# Phosphopantothenoylcysteine decarboxylase, putative (PF3D7_0816100) in Plasmodium falciparum

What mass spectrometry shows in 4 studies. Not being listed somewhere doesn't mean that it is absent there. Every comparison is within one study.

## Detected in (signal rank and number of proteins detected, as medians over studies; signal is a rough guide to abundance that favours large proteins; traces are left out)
* stage V gametocytes  no. 790 of 2300 (1 study)
* asexual blood stage (Plasmodium falciparum with Homo sapiens)  no. 2400 of 5900 (1 study)
* cultured cells  no. 2100 of 3800 (2 studies, 2100 to 2200)